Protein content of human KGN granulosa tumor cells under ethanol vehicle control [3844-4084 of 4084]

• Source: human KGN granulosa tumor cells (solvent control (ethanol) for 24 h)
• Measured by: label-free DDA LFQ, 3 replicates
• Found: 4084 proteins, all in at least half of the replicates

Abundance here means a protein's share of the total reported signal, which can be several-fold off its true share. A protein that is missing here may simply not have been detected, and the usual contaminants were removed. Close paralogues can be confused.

| gene name | protein name | abundance (ppm) |
| --- | --- | --- |
| CDKN1B | Cyclin-dependent kinase inhibitor 1B | 4.7 |
| POLR1G | DNA-directed RNA polymerase I subunit RPA34 | 4.7 |
| IRAK1 | Interleukin-1 receptor-associated kinase 1 | 4.7 |
| DMD | Dystrophin | 4.7 |
| ARHGAP29 | Rho GTPase-activating protein 29 | 4.6 |
| WDR47 | WD repeat-containing protein 47 | 4.6 |
| UTP18 | U3 small nucleolar RNA-associated protein 18 homolog | 4.6 |
| RIDA | 2-iminobutanoate/2-iminopropanoate deaminase | 4.6 |
| CHCHD2/CHCHD2P9 | Coiled-coil-helix-coiled-coil-helix domain-containing protein 2 | 4.6 |
| RACGAP1 | Rac GTPase-activating protein 1 | 4.6 |
| UBL7 | Ubiquitin-like protein 7 | 4.6 |
| OVCA2 | Esterase OVCA2 | 4.6 |
| COMMD5 | COMM domain-containing protein 5 | 4.6 |
| CERT1 | Ceramide transfer protein | 4.5 |
| RBMXL1 | RNA binding motif protein, X-linked-like-1 | 4.5 |
| INTS1 | Integrator complex subunit 1 | 4.5 |
| SMARCA2 | SWI/SNF-related matrix-associated actin-dependent regulator of chromatin subfamily A member 2 | 4.5 |
| CDC73 | Parafibromin | 4.5 |
| RILPL1 | RILP-like protein 1 | 4.5 |
| NOL10 | Nucleolar protein 10 | 4.5 |
| ZNF346 | Zinc finger protein 346 | 4.5 |
| PRORP | Mitochondrial ribonuclease P catalytic subunit | 4.5 |
| BET1L | BET1-like protein | 4.4 |
| DHX37 | Probable ATP-dependent RNA helicase DHX37 | 4.4 |
| SYVN1 | E3 ubiquitin-protein ligase synoviolin | 4.4 |
| CLIC3 | Chloride intracellular channel protein 3 | 4.4 |
| TBCC | Tubulin-specific chaperone C | 4.4 |
| MED24 | Mediator of RNA polymerase II transcription subunit 24 | 4.4 |
| MORC3 | MORC family CW-type zinc finger protein 3 | 4.4 |
| SENP3 | Sentrin-specific protease 3 | 4.4 |
| PBK | Lymphokine-activated killer T-cell-originated protein kinase | 4.3 |
| MIX23 | Protein MIX23 | 4.3 |
| TBC1D24 | TBC1 domain family member 24 | 4.3 |
| ACADS | Short-chain specific acyl-CoA dehydrogenase, mitochondrial | 4.3 |
| PEX5 | Peroxisomal targeting signal 1 receptor | 4.3 |
| CPNE2 | Copine-2 | 4.3 |
| OPA3 | Optic atrophy 3 protein | 4.3 |
| CCDC12 | Coiled-coil domain-containing protein 12 | 4.3 |
| GLUL | Glutamine synthetase | 4.3 |
| TSPAN4 | Tetraspanin-4 | 4.2 |
| PDZD11 | PDZ domain-containing protein 11 | 4.2 |
| TOR1B | Torsin-1B | 4.2 |
| STK11IP | Serine/threonine-protein kinase 11-interacting protein | 4.2 |
| ARHGEF17 | Rho guanine nucleotide exchange factor 17 | 4.2 |
| PEX3 | Peroxisomal biogenesis factor 3 | 4.2 |
| POLR2D | DNA-directed RNA polymerase II subunit RPB4 | 4.2 |
| RAB2B | Ras-related protein Rab-2B | 4.1 |
| PLCD3 | 1-phosphatidylinositol 4,5-bisphosphate phosphodiesterase delta-3 | 4.1 |
| GLMN | Glomulin | 4.1 |
| UTP6 | U3 small nucleolar RNA-associated protein 6 homolog | 4.1 |
| KIF1B | Kinesin-like protein KIF1B | 4.1 |
| MRPS25 | Small ribosomal subunit protein mS25 | 4.1 |
| KDM2A | Lysine-specific demethylase 2A | 4.1 |
| NMNAT1 | Nicotinamide/nicotinic acid mononucleotide adenylyltransferase 1 | 4.1 |
| TAF7 | Transcription initiation factor TFIID subunit 7 | 4.1 |
| MTARC2 | Mitochondrial amidoxime reducing component 2 | 4.1 |
| NHERF1 | Na(+)/H(+) exchange regulatory cofactor NHE-RF1 | 4 |
| ATG2B | Autophagy-related protein 2 homolog B | 4 |
| CCDC25 | Coiled-coil domain-containing protein 25 | 4 |
| NAGA | Alpha-N-acetylgalactosaminidase | 4 |
| WDR70 | WD repeat-containing protein 70 | 4 |
| CDK2 | Cyclin-dependent kinase 2 | 4 |
| NELFE | Negative elongation factor E | 4 |
| NLRP2 | NACHT, LRR and PYD domains-containing protein 2 | 4 |
| WRNIP1 | ATPase WRNIP1 | 4 |
| PDCD4 | Programmed cell death protein 4 | 4 |
| WDR74 | WD repeat-containing protein 74 | 4 |
| TBC1D8B | TBC1 domain family member 8B | 4 |
| ANKHD1 | Ankyrin repeat and KH domain-containing protein 1 | 3.9 |
| QTRT1 | Queuine tRNA-ribosyltransferase catalytic subunit 1 | 3.9 |
| MRPL35 | Large ribosomal subunit protein bL35m | 3.9 |
| TP53BP2 | Apoptosis-stimulating of p53 protein 2 | 3.9 |
| TBCEL | Tubulin-specific chaperone cofactor E-like protein | 3.9 |
| LRWD1 | Leucine-rich repeat and WD repeat-containing protein 1 | 3.9 |
| NSUN5/NSUN5P2 | 28S rRNA (cytosine-C(5))-methyltransferase | 3.9 |
| RNF7 | RING-box protein 2 | 3.9 |
| COX15 | Heme A synthase COX15 | 3.9 |
| NSUN4 | 5-cytosine rRNA methyltransferase NSUN4 | 3.8 |
| TIMMDC1 | Complex I assembly factor TIMMDC1, mitochondrial | 3.8 |
| TRRAP | Transformation/transcription domain-associated protein | 3.8 |
| MSMO1 | Methylsterol monooxygenase 1 | 3.8 |
| DCTN5 | Dynactin subunit 5 | 3.8 |
| SLC2A6 | Solute carrier family 2, facilitated glucose transporter member 6 | 3.8 |
| ZNF148 | Zinc finger protein 148 | 3.8 |
| UBAC2 | Ubiquitin-associated domain-containing protein 2 | 3.8 |
| C2CD5 | C2 domain-containing protein 5 | 3.8 |
| NSRP1 | Nuclear speckle splicing regulatory protein 1 | 3.8 |
| SMIM20 | Small integral membrane protein 20 | 3.7 |
| ATRN | Attractin | 3.7 |
| PTDSS1 | Phosphatidylserine synthase 1 | 3.7 |
| CRLF3 | Cytokine receptor-like factor 3 | 3.7 |
| AMFR | E3 ubiquitin-protein ligase AMFR | 3.7 |
| NOP10 | H/ACA ribonucleoprotein complex subunit 3 | 3.7 |
| RNASEH2B | Ribonuclease H2 subunit B | 3.7 |
| MT-ND5 | NADH-ubiquinone oxidoreductase chain 5 | 3.7 |
| RETREG2 | Reticulophagy regulator 2 | 3.6 |
| MSH3 | DNA mismatch repair protein Msh3 | 3.6 |
| JMJD6 | Bifunctional arginine demethylase and lysyl-hydroxylase JMJD6 | 3.6 |
| ARMCX2 | Armadillo repeat-containing X-linked protein 2 | 3.6 |
| SDHD | Succinate dehydrogenase [ubiquinone] cytochrome b small subunit, mitochondrial | 3.6 |
| NRP2 | Neuropilin-2 | 3.6 |
| LPCAT3 | Lysophospholipid acyltransferase 5 | 3.6 |
| RRP15 | RRP15-like protein | 3.6 |
| CCDC88A | Girdin | 3.6 |
| EMC4 | ER membrane protein complex subunit 4 | 3.6 |
| ARSA | Arylsulfatase A | 3.6 |
| TCP11L1 | T-complex protein 11-like protein 1 | 3.6 |
| CERS5 | Ceramide synthase 5 | 3.6 |
| NGLY1 | Peptide-N(4)-(N-acetyl-beta-glucosaminyl)asparagine amidase | 3.6 |
| TMUB1 | Transmembrane and ubiquitin-like domain-containing protein 1 | 3.5 |
| VPS39 | Vam6/Vps39-like protein | 3.5 |
| SCARB1 | Scavenger receptor class B member 1 | 3.5 |
| TMEM201 | Transmembrane protein 201 | 3.5 |
| NXT1/NXT2 | NTF2-related export protein 1 | 3.5 |
| THOC6 | THO complex subunit 6 | 3.5 |
| BOK | Bcl-2-related ovarian killer protein | 3.5 |
| LGALSL | Galectin-related protein | 3.5 |
| CCNH | Cyclin-H | 3.4 |
| ERMN | Ermin | 3.4 |
| BECN1 | Beclin-1 | 3.4 |
| PSMG4 | Proteasome assembly chaperone 4 | 3.4 |
| RTN2 | Reticulon-2 | 3.4 |
| NOP9 | Nucleolar protein 9 | 3.4 |
| CLN5 | Ceroid-lipofuscinosis neuronal protein 5 | 3.4 |
| ZC3H7A | Zinc finger CCCH domain-containing protein 7A | 3.4 |
| PIGU | GPI-anchor transamidase component PIGU | 3.4 |
| ISCU | Iron-sulfur cluster assembly enzyme ISCU | 3.3 |
| METTL14 | N(6)-adenosine-methyltransferase non-catalytic subunit METTL14 | 3.3 |
| GSDMD | Gasdermin-D | 3.3 |
| GDAP1 | Ganglioside-induced differentiation-associated protein 1 | 3.3 |
| PRPF39 | Pre-mRNA-processing factor 39 | 3.3 |
| POLR1A | DNA-directed RNA polymerase I subunit RPA1 | 3.3 |
| MFF | Mitochondrial fission factor | 3.3 |
| HEATR6 | HEAT repeat-containing protein 6 | 3.2 |
| POLR1E | DNA-directed RNA polymerase I subunit RPA49 | 3.2 |
| WIPI1 | WD repeat domain phosphoinositide-interacting protein 1 | 3.2 |
| EIF2AK4 | eIF-2-alpha kinase GCN2 | 3.2 |
| ZCCHC8 | Zinc finger CCHC domain-containing protein 8 | 3.2 |
| ASL | Argininosuccinate lyase | 3.2 |
| PLPP1 | Phospholipid phosphatase 1 | 3.1 |
| PRKD2 | Serine/threonine-protein kinase D2 | 3.1 |
| ALG9 | Alpha-1,2-mannosyltransferase ALG9 | 3.1 |
| VTI1A | Vesicle transport through interaction with t-SNAREs homolog 1A | 3.1 |
| CNOT11 | CCR4-NOT transcription complex subunit 11 | 3.1 |
| ARMC9 | LisH domain-containing protein ARMC9 | 3 |
| FAS | Tumor necrosis factor receptor superfamily member 6 | 3 |
| UGGT2 | UDP-glucose:glycoprotein glucosyltransferase 2 | 3 |
| INTS5 | Integrator complex subunit 5 | 3 |
| PIP4P2 | Type 2 phosphatidylinositol 4,5-bisphosphate 4-phosphatase | 3 |
| GFM2 | Ribosome-releasing factor 2, mitochondrial | 3 |
| MED18 | Mediator of RNA polymerase II transcription subunit 18 | 3 |
| ARMH3 | Armadillo-like helical domain-containing protein 3 | 2.9 |
| B3GAT3 | Galactosylgalactosylxylosylprotein 3-beta-glucuronosyltransferase 3 | 2.9 |
| XIAP | E3 ubiquitin-protein ligase XIAP | 2.9 |
| GEMIN2 | Gem-associated protein 2 | 2.9 |
| CTSF | Cathepsin F | 2.9 |
| SDSL | Serine dehydratase-like | 2.9 |
| RABEPK | Rab9 effector protein with kelch motifs | 2.9 |
| FRMD6 | FERM domain-containing protein 6 | 2.8 |
| ATP6V0A2 | V-type proton ATPase 116 kDa subunit a 2 | 2.8 |
| GORASP1 | Golgi reassembly-stacking protein 1 | 2.8 |
| COQ9 | Ubiquinone biosynthesis protein COQ9, mitochondrial | 2.8 |
| RDH13 | Retinol dehydrogenase 13 | 2.8 |
| DOP1B | Protein DOP1B | 2.8 |
| SLC12A7 | Solute carrier family 12 member 7 | 2.8 |
| CHD3 | Chromodomain-helicase-DNA-binding protein 3 | 2.8 |
| ST3GAL4 | CMP-N-acetylneuraminate-beta-galactosamide-alpha-2,3-sialyltransferase 4 | 2.8 |
| THADA | tRNA (32-2'-O)-methyltransferase regulator THADA | 2.8 |
| TEP1 | Telomerase protein component 1 | 2.7 |
| F2RL1 | Proteinase-activated receptor 2 | 2.7 |
| SPRY4 | Protein sprouty homolog 4 | 2.7 |
| HGSNAT | Heparan-alpha-glucosaminide N-acetyltransferase | 2.7 |
| DAAM1 | Disheveled-associated activator of morphogenesis 1 | 2.7 |
| SYDE1 | Rho GTPase-activating protein SYDE1 | 2.7 |
| SHB | SH2 domain-containing adapter protein B | 2.6 |
| DNAJC19 | Mitochondrial import inner membrane translocase subunit TIM14 | 2.6 |
| AK6 | Adenylate kinase isoenzyme 6 | 2.6 |
| AGO1/AGO4 | Protein argonaute-1 | 2.6 |
| FYN | Tyrosine-protein kinase Fyn | 2.6 |
| TSPAN14 | Tetraspanin-14 | 2.5 |
| ROR2 | Tyrosine-protein kinase transmembrane receptor ROR2 | 2.5 |
| TMEM181 | Transmembrane protein 181 | 2.5 |
| ITGA4 | Integrin alpha-4 | 2.5 |
| STX2 | Syntaxin-2 | 2.4 |
| SMN1 | Survival motor neuron protein | 2.4 |
| CSNK1G2/CSNK1G3/CSNK1G1 | Casein kinase I isoform gamma-2 | 2.4 |
| GOLT1B | Vesicle transport protein GOT1B | 2.4 |
| AKT3 | RAC-gamma serine/threonine-protein kinase | 2.4 |
| MED17 | Mediator of RNA polymerase II transcription subunit 17 | 2.4 |
| IRAK4 | Interleukin-1 receptor-associated kinase 4 | 2.4 |
| FAM8A1 | Protein FAM8A1 | 2.4 |
| NF2 | Merlin | 2.4 |
| RAB30 | Ras-related protein Rab-30 | 2.4 |
| CCDC80 | Coiled-coil domain-containing protein 80 | 2.4 |
| PKD2 | Polycystin-2 | 2.4 |
| SLMAP | Sarcolemmal membrane-associated protein | 2.4 |
| SNAP29 | Synaptosomal-associated protein 29 | 2.4 |
| TBC1D2B | TBC1 domain family member 2B | 2.4 |
| SAAL1 | Protein SAAL1 | 2.3 |
| THEM4 | Acyl-coenzyme A thioesterase THEM4 | 2.3 |
| SLC15A4 | Solute carrier family 15 member 4 | 2.3 |
| GATAD2A | Transcriptional repressor p66-alpha | 2.3 |
| FOXK2 | Forkhead box protein K2 | 2.3 |
| CAPN7 | Calpain-7 | 2.3 |
| PLD2 | Phospholipase D2 | 2.3 |
| SFSWAP | Splicing factor, suppressor of white-apricot homolog | 2.3 |
| UEVLD | Ubiquitin-conjugating enzyme E2 variant 3 | 2.3 |
| WDR37 | WD repeat-containing protein 37 | 2.2 |
| CEP170B | Centrosomal protein of 170 kDa protein B | 2.2 |
| TTL | Tubulin--tyrosine ligase | 2.2 |
| ORC2 | Origin recognition complex subunit 2 | 2.2 |
| OAF | Out at first protein homolog | 2.2 |
| MOCS3 | Adenylyltransferase and sulfurtransferase MOCS3 | 2.2 |
| INTS6 | Integrator complex subunit 6 | 2.1 |
| CDC34 | Ubiquitin-conjugating enzyme E2 R1 | 2.1 |
| INTS8 | Integrator complex subunit 8 | 2.1 |
| XRCC4 | DNA repair protein XRCC4 | 2.1 |
| ZC2HC1A | Zinc finger C2HC domain-containing protein 1A | 2.1 |
| GINS3 | DNA replication complex GINS protein PSF3 | 2.1 |
| TIMM21 | Mitochondrial import inner membrane translocase subunit Tim21 | 2 |
| ERCC3 | General transcription and DNA repair factor IIH helicase/translocase subunit XPB | 2 |
| MAX | Protein max | 2 |
| TMEM209 | Transmembrane protein 209 | 2 |
| GRAMD2B | GRAM domain-containing protein 2B | 1.9 |
| LYN | Tyrosine-protein kinase Lyn | 1.9 |
| BOD1L1 | Biorientation of chromosomes in cell division protein 1-like 1 | 1.9 |
| SLC4A1AP | Kanadaptin | 1.9 |
| ZFAND5 | AN1-type zinc finger protein 5 | 1.8 |
| TUBGCP4 | Gamma-tubulin complex component 4 | 1.8 |
| LRRC8E | Volume-regulated anion channel subunit LRRC8E | 1.8 |
| KIF1C | Kinesin-like protein KIF1C | 1.7 |
| SMARCAD1 | SWI/SNF-related matrix-associated actin-dependent regulator of chromatin subfamily A containing DEAD/H box 1 | 1.7 |
| SLC23A2 | Solute carrier family 23 member 2 | 1.7 |
| DNAJB2 | DnaJ homolog subfamily B member 2 | 1.5 |
| BRD2 | Bromodomain-containing protein 2 | 1.5 |
| MBOAT2 | Membrane-bound glycerophospholipid O-acyltransferase 2 | 1.4 |
| PIKFYVE | 1-phosphatidylinositol 3-phosphate 5-kinase | 1.2 |
| INTS2 | Integrator complex subunit 2 | 1.2 |
| DNTTIP1 | Deoxynucleotidyltransferase terminal-interacting protein 1 | 1.2 |
| SLC12A6 | Solute carrier family 12 member 6 | 1.2 |
| HLCS | Biotin--protein ligase | 0.88 |